## IFT140 G522E versus wild-type IFT140 interactors in human HEK293 cells

IFT140 belongs to intraflagellar transport complex A, which mediates retrograde transport in cilia. In this experiment, Strep/Flag-tagged IFT140 with the disease-associated G522E substitution and tagged wild-type IFT140 were each stably expressed in HEK293 cells and affinity-purified, so that the proteins co-purifying with each bait could be compared.

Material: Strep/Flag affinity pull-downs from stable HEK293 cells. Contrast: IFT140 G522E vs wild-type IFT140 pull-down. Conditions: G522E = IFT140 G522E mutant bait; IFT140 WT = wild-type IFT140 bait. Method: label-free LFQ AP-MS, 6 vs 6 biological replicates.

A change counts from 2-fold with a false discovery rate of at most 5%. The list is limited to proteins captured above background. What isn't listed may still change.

Of 3008 proteins compared, none was higher and 4 lower in “G522E” than in “IFT140 WT”.

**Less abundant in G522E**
gene	protein	fold	same_direction_in
WDR19	WD repeat-containing protein 19	47-fold	6/6
WDR35	WD repeat-containing protein 35	25-fold	5/5
IFT122	Intraflagellar transport protein 122 homolog	22-fold	6/6
TTC21B	Tetratricopeptide repeat protein 21B	11-fold	6/6

G522E nearly abolishes co-purification of the other IFT-A subunits (WDR19, WDR35, IFT122 and TTC21B), while the bait itself is not among the changed proteins. This fits a mutation that leaves IFT140 in the cell but disrupts how it assembles into the complex.